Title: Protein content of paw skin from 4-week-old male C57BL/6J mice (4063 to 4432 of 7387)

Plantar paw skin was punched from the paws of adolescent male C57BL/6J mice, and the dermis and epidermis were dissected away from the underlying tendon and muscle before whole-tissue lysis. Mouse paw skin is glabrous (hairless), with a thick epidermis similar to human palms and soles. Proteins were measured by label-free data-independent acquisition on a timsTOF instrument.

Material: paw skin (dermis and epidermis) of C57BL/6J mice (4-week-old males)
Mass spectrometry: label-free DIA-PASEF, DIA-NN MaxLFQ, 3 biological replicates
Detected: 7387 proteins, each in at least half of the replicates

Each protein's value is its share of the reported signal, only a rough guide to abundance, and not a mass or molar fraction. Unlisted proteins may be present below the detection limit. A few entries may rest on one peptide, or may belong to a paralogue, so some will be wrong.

gene name	name	share (ppm)
Trmt1	tRNA (guanine(26)-N(2))-dimethyltransferase	16
Wdr46	WD repeat-containing protein 46	16
Ubxn6	UBX domain-containing protein 6	16
Nrp1	Neuropilin-1	16
Sh3rf2	E3 ubiquitin-protein ligase SH3RF2	16
Dbr1	Lariat debranching enzyme	16
Sfxn2	Sideroflexin-2	16
Slc38a10	Solute carrier family 38 member 10	16
Ankrd13a	Ankyrin repeat domain-containing protein 13A	16
Ralgapb	Ral GTPase-activating protein subunit beta	16
Lsm14b	Protein LSM14 homolog B	16
Cpeb2/Cpeb4	Cytoplasmic polyadenylation element-binding protein 2	16
Msr1	Macrophage scavenger receptor types I and II	16
Snx15	Sorting nexin-15	16
Pttg1ip	Pituitary tumor-transforming gene 1 protein-interacting protein	16
Llgl2	LLGL scribble cell polarity complex component 2	16
Gtf3c4	General transcription factor 3C polypeptide 4	16
Cdh3	Cadherin-3	16
Smtn	Smoothelin	16
Hars2	Histidine--tRNA ligase, mitochondrial	16
L2hgdh	L-2-hydroxyglutarate dehydrogenase, mitochondrial	16
Ints10	Integrator complex subunit 10	16
Nub1	NEDD8 ultimate buster 1	16
Mef2a/Mef2c/Mef2d	Myocyte-specific enhancer factor 2A	16
Slc41a1/Slc41a3	Solute carrier family 41 member 1	16
Prodh	Proline dehydrogenase 1, mitochondrial	16
Rbm5	RNA-binding protein 5	16
Grn	Progranulin	16
Colec12	Collectin-12	16
Vangl2	Vang-like protein 2	16
Golga3	Golgin subfamily A member 3	16
Dnajb12	DnaJ homolog subfamily B member 12	15
Gjb5	Gap junction beta-5 protein	15
Abcc3	ATP-binding cassette sub-family C member 3	15
Fmo1	Flavin-containing monooxygenase 1	15
Tiam1	Rho guanine nucleotide exchange factor TIAM1	15
Synj1	Synaptojanin-1	15
Nrf1	Nuclear respiratory factor 1	15
Cyb5r4	Cytochrome b5 reductase 4	15
Ctu2	Cytoplasmic tRNA 2-thiolation protein 2	15
Sh3d19	SH3 domain-containing protein 19	15
Trappc6b	Trafficking protein particle complex subunit 6B	15
Flad1	FAD synthase	15
Rrp1b	Ribosomal RNA processing protein 1 homolog B	15
Cln5	Bis(monoacylglycero)phosphate synthase CLN5	15
Fbxo3	F-box only protein 3	15
Nnmt	Nicotinamide N-methyltransferase	15
Gatm	Glycine amidinotransferase, mitochondrial	15
Lig1	DNA ligase 1	15
Kntc1	Kinetochore-associated protein 1	15
Erg28	Ergosterol biosynthetic protein 28 homolog	15
Man1b1	Endoplasmic reticulum mannosyl-oligosaccharide 1,2-alpha-mannosidase	15
Pdgfra	Platelet-derived growth factor receptor alpha	15
Dcp1a	mRNA-decapping enzyme 1A	15
Bdh2	Dehydrogenase/reductase SDR family member 6	15
Aldh5a1	Succinate-semialdehyde dehydrogenase, mitochondrial	15
Supv3l1	ATP-dependent RNA helicase SUPV3L1, mitochondrial	15
Dhodh	Dihydroorotate dehydrogenase (quinone), mitochondrial	15
Dpysl4	Dihydropyrimidinase-related protein 4	15
Dock6	Dedicator of cytokinesis protein 6	15
Brd4	Bromodomain-containing protein 4	15
Arhgap10	Rho GTPase-activating protein 10	15
Grin3b	Glutamate receptor ionotropic, NMDA 3B	15
Capn5	Calpain-5	15
Tap2	Antigen peptide transporter 2	15
Ids	Iduronate 2-sulfatase	15
Dop1b	Protein DOP1B	15
Cds2	Phosphatidate cytidylyltransferase 2	15
Ephb4	Ephrin type-B receptor 4	15
Taco1	Translational activator of cytochrome c oxidase 1	15
Nes	Nestin	15
Exph5	Exophilin-5	15
Ring1/Rnf2	E3 ubiquitin-protein ligase RING1	15
Mki67	Proliferation marker protein Ki-67	15
Glipr2	Golgi-associated plant pathogenesis-related protein 1	15
Tmem30a	Cell cycle control protein 50A	15
Abhd4	(Lyso)-N-acylphosphatidylethanolamine lipase	15
Frmd6	FERM domain-containing protein 6	15
Tbrg4	FAST kinase domain-containing protein 4	15
Naa30	N-alpha-acetyltransferase 30	15
Esf1	ESF1 homolog	15
Mtmr1	Phosphatidylinositol-3-phosphate phosphatase MTMR1	15
Gtf2b	Transcription initiation factor IIB	15
Sowahc	Ankyrin repeat domain-containing protein SOWAHC	15
Stambp	STAM-binding protein	15
Cers5	Ceramide synthase 5	15
Gfm2	Ribosome-releasing factor 2, mitochondrial	15
Prpf38a	Pre-mRNA-splicing factor 38A	15
Pold1	DNA polymerase delta catalytic subunit	15
Nmd3	60S ribosomal export protein NMD3	15
Habp4	Intracellular hyaluronan-binding protein 4	15
Synpo	Synaptopodin	15
Mrps16	Small ribosomal subunit protein bS16m	15
Mgat1	Alpha-1,3-mannosyl-glycoprotein 2-beta-N-acetylglucosaminyltransferase	15
Tbc1d2b	TBC1 domain family member 2B	15
Cth	Cystathionine gamma-lyase	15
Dpm3	Dolichol-phosphate mannosyltransferase subunit 3	15
Arfgef2	Brefeldin A-inhibited guanine nucleotide-exchange protein 2	15
Vwa1	von Willebrand factor A domain-containing protein 1	15
C5ar1	C5a anaphylatoxin chemotactic receptor 1	15
Septin4	Septin-4	15
Luzp1	Leucine zipper protein 1	15
Pcbd2	Pterin-4-alpha-carbinolamine dehydratase 2	15
Rhbdf2	Inactive rhomboid protein 2	15
Parg	Poly(ADP-ribose) glycohydrolase	15
Trim56	E3 ubiquitin-protein ligase TRIM56	15
Atp5mk	ATP synthase F(0) complex subunit k, mitochondrial	15
Pelo	Protein pelota homolog	15
Lipa	Lysosomal acid lipase/cholesteryl ester hydrolase	15
Rps6kb1	Ribosomal protein S6 kinase beta-1	15
Utp6	U3 small nucleolar RNA-associated protein 6 homolog	15
Vps41	Vacuolar protein sorting-associated protein 41 homolog	15
Gtf2h2	General transcription factor IIH subunit 2	15
Tmem165	Putative divalent cation/proton antiporter TMEM165	15
Mphosph6	M-phase phosphoprotein 6	15
Avil	Advillin	15
Eef1akmt1	EEF1A lysine methyltransferase 1	15
Bcas3	BCAS3 microtubule associated cell migration factor	15
Kat7	Histone acetyltransferase KAT7	15
Mkrn2	E3 ubiquitin-protein ligase makorin-2	15
Gcdh	Glutaryl-CoA dehydrogenase, mitochondrial	15
Hdhd2	Haloacid dehalogenase-like hydrolase domain-containing protein 2	15
Lcn2	Neutrophil gelatinase-associated lipocalin	15
Hdgfl3	Hepatoma-derived growth factor-related protein 3	15
Xirp2	Xin actin-binding repeat-containing protein 2	15
Atp9b	Probable phospholipid-transporting ATPase IIB	15
Rhoc	Rho-related GTP-binding protein RhoC	15
Rbms2	RNA-binding motif, single-stranded-interacting protein 2	15
C1qa	Complement C1q subcomponent subunit A	15
Rasa3	Ras GTPase-activating protein 3	15
Ocrl	Inositol polyphosphate 5-phosphatase OCRL	15
Arsa	Arylsulfatase A	15
Cog1	Conserved oligomeric Golgi complex subunit 1	15
Itpr2	Inositol 1,4,5-trisphosphate-gated calcium channel ITPR2	15
Dnttip1	Deoxynucleotidyltransferase terminal-interacting protein 1	15
Ubr5	E3 ubiquitin-protein ligase UBR5	15
Ltv1	Protein LTV1 homolog	15
Sf3b5	Splicing factor 3B subunit 5	15
Znf652	Zinc finger protein 652	15
Surf1	Surfeit locus protein 1	15
Gpcpd1	Glycerophosphocholine phosphodiesterase GPCPD1	15
Osbpl2	Oxysterol-binding protein-related protein 2	15
Gtf2a1	Transcription initiation factor IIA subunit 1	15
Mfsd6	Major facilitator superfamily domain-containing protein 6	15
Cwc27	Spliceosome-associated protein CWC27 homolog	15
Mrpl19	Large ribosomal subunit protein bL19m	15
Ggt5	Glutathione hydrolase 5 proenzyme	15
Wipi1	WD repeat domain phosphoinositide-interacting protein 1	15
Washc2	WASH complex subunit 2	15
Impdh1	Inosine-5'-monophosphate dehydrogenase 1	15
Irf2bpl	Probable E3 ubiquitin-protein ligase IRF2BPL	15
Ubr2	E3 ubiquitin-protein ligase UBR2	15
Tma16	Translation machinery-associated protein 16	15
Senp1	Sentrin-specific protease 1	15
Apbb1ip	Amyloid beta A4 precursor protein-binding family B member 1-interacting protein	15
Tbc1d8b	TBC1 domain family member 8B	15
Zc2hc1a	Zinc finger C2HC domain-containing protein 1A	15
Trim2	Tripartite motif-containing protein 2	15
Epcam	Epithelial cell adhesion molecule	15
Coa7	Cytochrome c oxidase assembly factor 7	15
Nrbf2	Nuclear receptor-binding factor 2	15
Oxr1	Oxidation resistance protein 1	15
Csf1r	Macrophage colony-stimulating factor 1 receptor	15
Ppp1r11	E3 ubiquitin-protein ligase PPP1R11	15
Tmem209	Transmembrane protein 209	15
Vti1a	Vesicle transport through interaction with t-SNAREs homolog 1A	15
Nab1/Nab2	NGFI-A-binding protein 1	15
C1qc	Complement C1q subcomponent subunit C	15
Fcgr2	Low affinity immunoglobulin gamma Fc region receptor II	15
Lpar1	Lysophosphatidic acid receptor 1	15
Acot6	Acyl-coenzyme A thioesterase 6	14
Ranbp9	Ran-binding protein 9	14
Reps1	RalBP1-associated Eps domain-containing protein 1	14
Trappc9	Trafficking protein particle complex subunit 9	14
Stard7	StAR-related lipid transfer protein 7, mitochondrial	14
Fxyd3	FXYD domain-containing ion transport regulator 3	14
Anapc5	Anaphase-promoting complex subunit 5	14
Ptpn9	Tyrosine-protein phosphatase non-receptor type 9	14
Rab6b	Ras-related protein Rab-6B	14
Mrpl1	Large ribosomal subunit protein uL1m	14
Pts	6-pyruvoyl tetrahydrobiopterin synthase	14
Ubtd1	Ubiquitin domain-containing protein 1	14
Ncapd2	Condensin complex subunit 1	14
Ints12	Integrator complex subunit 12	14
Rcn2	Reticulocalbin-2	14
Fto	Alpha-ketoglutarate-dependent dioxygenase FTO	14
Gjb3	Gap junction beta-3 protein	14
Tm9sf1	Transmembrane 9 superfamily member 1	14
Meak7	MTOR-associated protein MEAK7	14
Dgat1	Diacylglycerol O-acyltransferase 1	14
Irgm1	Immunity-related GTPase family M protein 1	14
Iffo1/Iffo2	Non-homologous end joining factor IFFO1	14
Mrps23	Small ribosomal subunit protein mS23	14
Ptpmt1	Phosphatidylglycerophosphatase and protein-tyrosine phosphatase 1	14
Zmat2	Zinc finger matrin-type protein 2	14
Tbk1	Serine/threonine-protein kinase TBK1	14
Prmt3	Protein arginine N-methyltransferase 3	14
Meaf6	Chromatin modification-related protein MEAF6	14
Itga2	Integrin alpha-2	14
Dpy19l1	Protein C-mannosyl-transferase DPY19L1	14
Amhr2	Anti-Muellerian hormone type-2 receptor	14
Gcc1	GRIP and coiled-coil domain-containing protein 1	14
Rars2	Probable arginine--tRNA ligase, mitochondrial	14
Wdr7	WD repeat-containing protein 7	14
Prpf39	Pre-mRNA-processing factor 39	14
Ltn1	E3 ubiquitin-protein ligase listerin	14
Cyp39a1	24-hydroxycholesterol 7-alpha-hydroxylase	14
Mtnd5	NADH-ubiquinone oxidoreductase chain 5	14
Gbp2	Guanylate-binding protein 2	14
Ndufaf1	Complex I intermediate-associated protein 30, mitochondrial	14
Tns4	Tensin-4	14
Ftsj3	pre-rRNA 2'-O-ribose RNA methyltransferase FTSJ3	14
Nsa2	Ribosome biogenesis protein NSA2 homolog	14
Ythdf3	YTH domain-containing family protein 3	14
Armc6	Armadillo repeat-containing protein 6	14
Ppfia2	Liprin-alpha-2	14
Sco1	Protein SCO1 homolog, mitochondrial	14
Ufsp2	Ufm1-specific protease 2	14
C1qb	Complement C1q subcomponent subunit B	14
Mt-Cyb	Cytochrome b	14
Cdkn2c	Cyclin-dependent kinase 4 inhibitor C	14
Msto1	Protein misato homolog 1	14
Sgce	Epsilon-sarcoglycan	14
Rac2	Ras-related C3 botulinum toxin substrate 2	14
Mfap1a/Mfap1b	Microfibrillar-associated protein 1A	14
Utp15	U3 small nucleolar RNA-associated protein 15 homolog	14
Rhot2	Mitochondrial Rho GTPase 2	14
Mmp2	72 kDa type IV collagenase	14
Rprd1a/Rprd1b	Regulation of nuclear pre-mRNA domain-containing protein 1A	14
Kctd5	BTB/POZ domain-containing protein KCTD5	14
Rdh13	Retinol dehydrogenase 13	14
Ikbkg	NF-kappa-B essential modulator	14
Rnaseh2a	Ribonuclease H2 subunit A	14
Il1r2	Interleukin-1 receptor type 2	14
Gipc2	PDZ domain-containing protein GIPC2	14
Nup188	Nucleoporin NUP188	14
Nufip2	FMR1-interacting protein NUFIP2	14
Camkk1	Calcium/calmodulin-dependent protein kinase kinase 1	14
Sra1	Steroid receptor RNA activator 1	14
Tbc1d23	TBC1 domain family member 23	14
Mrps15	Small ribosomal subunit protein uS15m	14
Tmem79	Transmembrane protein 79	14
Cyp2b10/Cyp2b19	Cytochrome P450 2B10	14
Pafah2	Platelet-activating factor acetylhydrolase 2, cytoplasmic	14
Hook1	Protein Hook homolog 1	14
Filip1l	Filamin A-interacting protein 1-like	14
Pwp2	Periodic tryptophan protein 2 homolog	14
Naalad2	N-acetylated-alpha-linked acidic dipeptidase 2	14
Mavs	Mitochondrial antiviral-signaling protein	14
Rpap3	RNA polymerase II-associated protein 3	14
Tnip1	TNFAIP3-interacting protein 1	14
Tsfm	Elongation factor Ts, mitochondrial	14
Gtf3c5	General transcription factor 3C polypeptide 5	14
Ints4	Integrator complex subunit 4	14
Krt32	Keratin, type I cuticular Ha2	14
Slc6a6	Sodium- and chloride-dependent taurine transporter	14
Sco2	Protein SCO2 homolog, mitochondrial	14
Irak4	Interleukin-1 receptor-associated kinase 4	14
Gpc4	Glypican-4	14
Gpam	Glycerol-3-phosphate acyltransferase 1, mitochondrial	14
Zzef1	Zinc finger ZZ-type and EF-hand domain-containing protein 1	14
Gemin5	Gem-associated protein 5	14
Ap3s1	AP-3 complex subunit sigma-1	14
Limd1	LIM domain-containing protein 1	14
Pcif1	mRNA (2'-O-methyladenosine-N(6)-)-methyltransferase	14
Smad1/Smad5	Mothers against decapentaplegic homolog 1	14
Commd5	COMM domain-containing protein 5	14
Hsd3b7	3 beta-hydroxysteroid dehydrogenase type 7	14
Csnk1g1/Csnk1g2/Csnk1g3	Casein kinase I isoform gamma-1	14
Rp2	Protein XRP2	14
Riok3	Serine/threonine-protein kinase RIO3	14
Mxra7	Matrix-remodeling-associated protein 7	14
Hectd3	E3 ubiquitin-protein ligase HECTD3	14
Mrpl39	Large ribosomal subunit protein mL39	14
Fermt1	Fermitin family homolog 1	14
Nebl		14
Pak4	Serine/threonine-protein kinase PAK 4	14
Chil3	Chitinase-like protein 3	14
Wdfy3	WD repeat and FYVE domain-containing protein 3	14
Ash2l	Set1/Ash2 histone methyltransferase complex subunit ASH2	14
Brap	BRCA1-associated protein	14
Ap3s2	AP-3 complex subunit sigma-2	14
Ces2e	Pyrethroid hydrolase Ces2e	14
Mrps7	Small ribosomal subunit protein uS7m	14
Nelfe	Negative elongation factor E	14
Osbpl3	Oxysterol-binding protein-related protein 3	14
Ak4	Adenylate kinase 4, mitochondrial	14
Fndc3b	Fibronectin type III domain-containing protein 3B	14
Eef1a2	Elongation factor 1-alpha 2	14
Mtmr10	Myotubularin-related protein 10	14
Zc3h14	Zinc finger CCCH domain-containing protein 14	14
Myo5b	Unconventional myosin-Vb	14
Syn2	Synapsin-2	14
Ints14	Integrator complex subunit 14	14
Ccdc43	Coiled-coil domain-containing protein 43	14
Syk	Tyrosine-protein kinase SYK	14
Cebpz	CCAAT/enhancer-binding protein zeta	14
Riox2	Ribosomal oxygenase 2	13
Trps1	Zinc finger transcription factor Trps1	13
Ddx24	ATP-dependent RNA helicase DDX24	13
Hikeshi	Protein Hikeshi	13
Slc12a9	Solute carrier family 12 member 9	13
Gtf2a2	Transcription initiation factor IIA subunit 2	13
Rgl2	Ral guanine nucleotide dissociation stimulator-like 2	13
Mcmbp	Mini-chromosome maintenance complex-binding protein	13
App	Amyloid-beta precursor protein	13
Ptcd3	Small ribosomal subunit protein mS39	13
Stim2	Stromal interaction molecule 2	13
Nr2c2ap	Nuclear receptor 2C2-associated protein	13
Sdr39u1	Epimerase family protein SDR39U1	13
Cdcp1	CUB domain-containing protein 1	13
Fry	Protein furry homolog	13
Mrpl15	Large ribosomal subunit protein uL15m	13
Pnpt1	Polyribonucleotide nucleotidyltransferase 1, mitochondrial	13
Vps50	Syndetin	13
Yy1	Transcriptional repressor protein YY1	13
Itgam	Integrin alpha-M	13
Gtf3c1	General transcription factor 3C polypeptide 1	13
Atf7ip	Activating transcription factor 7-interacting protein 1	13
Ap4m1	AP-4 complex subunit mu-1	13
Golph3	Golgi phosphoprotein 3	13
Rab12	Ras-related protein Rab-12	13
Aptx	Aprataxin	13
Dnaaf5	Dynein axonemal assembly factor 5	13
Fgfr1/Fgfr2/Fgfr3/…	Fibroblast growth factor receptor 1	13
Psmb10	Proteasome subunit beta type-10	13
Tcf25	Ribosome quality control complex subunit TCF25	13
Far1	Fatty acyl-CoA reductase 1	13
Mrps21	Small ribosomal subunit protein bS21m	13
Glrx5	Glutaredoxin-related protein 5, mitochondrial	13
Znfx1	NFX1-type zinc finger-containing protein 1	13
Cmpk2	UMP-CMP kinase 2, mitochondrial	13
Pdgfrb	Platelet-derived growth factor receptor beta	13
Mrpl41	Large ribosomal subunit protein mL41	13
Scrn3	Secernin-3	13
Ccdc134	Coiled-coil domain-containing protein 134	13
Marveld1	MARVEL domain-containing protein 1	13
Ssc5d	Soluble scavenger receptor cysteine-rich domain-containing protein SSC5D	13
Icam1	Intercellular adhesion molecule 1	13
Znf598	E3 ubiquitin-protein ligase ZNF598	13
Tyms	Thymidylate synthase	13
Morf4l2	Mortality factor 4-like protein 2	13
Celsr2	Cadherin EGF LAG seven-pass G-type receptor 2	13
Agpat2	1-acyl-sn-glycerol-3-phosphate acyltransferase beta	13
Ppp1r8	Nuclear inhibitor of protein phosphatase 1	13
Cdc42bpa/Cdc42bpb	Serine/threonine-protein kinase MRCK alpha	13
Sphk2	Sphingosine kinase 2	13
Il1a	Interleukin-1 alpha	13
Faim	Fas apoptotic inhibitory molecule 1	13
Tgfb1i1	Transforming growth factor beta-1-induced transcript 1 protein	13
Arl15	ADP-ribosylation factor-like protein 15	13
Blm	RecQ-like DNA helicase BLM	13
Zc3hc1	Zinc finger C3HC-type protein 1	13
Ints6	Integrator complex subunit 6	13
Hnmt	Histamine N-methyltransferase	13
Gabarap	Gamma-aminobutyric acid receptor-associated protein	13
Krtap15-1	Keratin-associated protein 15-1	13
Cnpy3	Protein canopy homolog 3	13
Atg16l1	Autophagy-related protein 16-1	13
Lyn	Tyrosine-protein kinase Lyn	13
Fmo5	Flavin-containing monooxygenase 5	13
Ccz1	Vacuolar fusion protein CCZ1 homolog	13
Heatr6	HEAT repeat-containing protein 6	13
Fam91a1	Protein FAM91A1	13
Dnajc17	DnaJ homolog subfamily C member 17	13
Dip2a/Dip2b	Disco-interacting protein 2 homolog A	13
Farp2	FERM, ARHGEF and pleckstrin domain-containing protein 2	13
Ppp1r14b	Protein phosphatase 1 regulatory subunit 14B	13
Rbmxl1	RNA binding motif protein, X-linked-like-1	13
Ptk2b	Protein-tyrosine kinase 2-beta	13